FFC – Signal recognition particle subunit SRP54, chloroplastic in Arabidopsis thaliana

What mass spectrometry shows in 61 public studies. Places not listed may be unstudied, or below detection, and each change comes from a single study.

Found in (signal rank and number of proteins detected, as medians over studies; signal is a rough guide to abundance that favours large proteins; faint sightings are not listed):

shoot  no. 670 of 4400 (5 studies, 190 to 3000)
rosette  no. 510 of 2500 (5 studies, 360 to 670)
seedling  no. 670 of 3900 (20 studies, middle half 440 to 860)
leaf  no. 530 of 2300 (16 studies, middle half 390 to 670)
seedling (Arabidopsis thaliana with Actinacidiphila bryophytorum)  no. 560 of 2400 (1 study)
seedling (Arabidopsis thaliana with Actinacidiphila cocklensis)  no. 560 of 2400 (1 study)
leaf epidermis  no. 890 of 3700 (1 study)
whole plant  no. 1000 of 4600 (5 studies, 390 to 1200)
leaf epidermis (Arabidopsis thaliana with Fusarium graminearum)  no. 1100 of 3600 (1 study)
seed  no. 910 of 1400 (1 study)

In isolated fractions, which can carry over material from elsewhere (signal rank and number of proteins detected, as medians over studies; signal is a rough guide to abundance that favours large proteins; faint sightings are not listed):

leaf, chloroplasts  no. 68 of 1400 (1 study)
leaf nuclei, nuclear extract  no. 270 of 1600 (1 study)
chloroplasts  no. 470 of 3700 (1 study)
leaf, ammonium sulfate fraction  no. 340 of 1300 (1 study)
cotyledon, soluble fraction  no. 400 of 1800 (1 study)
leaf, thylakoid membranes  no. 440 of 2000 (1 study)
shoot, thylakoids  no. 510 of 2600 (1 study)
leaf, cell wall  no. 690 of 2300 (1 study)

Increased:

imbibed (48 h) vs after-ripened seeds, monosomal fraction, in seeds of Arabidopsis thaliana accession Col-0: 5.1x (n=3)
24 h white light vs 0 h (etiolated), in whole seedlings of Arabidopsis thaliana Col-0 grown 3 days in the dark: 3x (n=3)
48 h white light vs 0 h (etiolated), in whole seedlings of Arabidopsis thaliana Col-0 grown 3 days in the dark: 3.7x (n=3)
72 h white light vs 0 h (etiolated), in whole seedlings of Arabidopsis thaliana Col-0 grown 3 days in the dark: 4x (n=3)
96 h white light vs 0 h (etiolated), in whole seedlings of Arabidopsis thaliana Col-0 grown 3 days in the dark: 3.9x (n=3)

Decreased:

combined high light and chilling stress (72 h) vs control conditions, in Col-0, in rosette leaves of Arabidopsis thaliana Col-0 plants: 1.5x (n=3)
iron deficiency vs control, in rosette leaves of hydroponically grown Arabidopsis thaliana Col-0 plants: 1.6x (n=4)
simultaneous copper and iron deficiency vs control, in rosette leaves of hydroponically grown Arabidopsis thaliana Col-0 plants: 1.7x (n=4)
Cvi-0 vs Col-0, imbibed seeds, monosomal fraction, in seeds of Arabidopsis thaliana accession Cvi-0 vs seeds of Arabidopsis thaliana accession Col-0: 4.2x (n=3)
bpg2 mutant with heterozygous uS10c deletion vs wild type, in 3-day-old Arabidopsis thaliana seedlings: 3x (n=3)
150 mM NaCl for 2 days vs untreated, in Col-0, in seedlings of Arabidopsis thaliana Col-0: 1.7x (n=3)
150 mM NaCl for 2 days vs untreated, in bes1-D, in seedlings of Arabidopsis thaliana bes1-D mutant: 2.6x (n=3)
lincomycin vs untreated, in Col-0, in 6-day-old Arabidopsis thaliana Col-0 seedlings: 9.9x (n=3)
lincomycin vs untreated, in gun1-102 mutant, in 6-day-old Arabidopsis thaliana gun1-102 mutant seedlings: 12x (n=3)
var1-1 mutant vs wild type, under cold stress at 12 °C, in whole Arabidopsis thaliana plants: 2x (n=3)
carbon starvation vs control with carbon, in Arabidopsis thaliana Col-0 plants: 2.1x (n=4)
carbon starvation vs control with carbon, in atg5 knockout, in Arabidopsis thaliana plants: 2x (n=4)
carbon starvation vs control with carbon, in atg7 knockout, in Arabidopsis thaliana plants: 2x (n=4)
nitrogen starvation vs control with nitrogen, in atg7 knockout, in Arabidopsis thaliana plants: 1.7x (n=4)
carbon starvation vs control with carbon, in atg8 nine-gene mutant, in Arabidopsis thaliana plants: 2.5x (n=4)

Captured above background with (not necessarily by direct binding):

AP-3β-GFP pull-down vs GFP alone, in anti-GFP pull-downs from 7-day-old Arabidopsis thaliana seedlings expressing AP-3β-GFP vs anti-GFP pull-downs from 7-day-old Arabidopsis thaliana seedlings expressing GFP: quantified only in AP-3β-GFP (n=2)
SWP73A-YFP pull-down vs YFP-only control, in anti-GFP pull-downs from three-week-old Arabidopsis thaliana plants: 2.3x (n=6)
SWP73B-YFP pull-down vs YFP-only control, in anti-GFP pull-downs from three-week-old Arabidopsis thaliana plants: 3.6x (n=6)
SWI3D-YFP pull-down vs YFP-only control, in anti-GFP pull-downs from three-week-old Arabidopsis thaliana plants: 4.7x (n=3)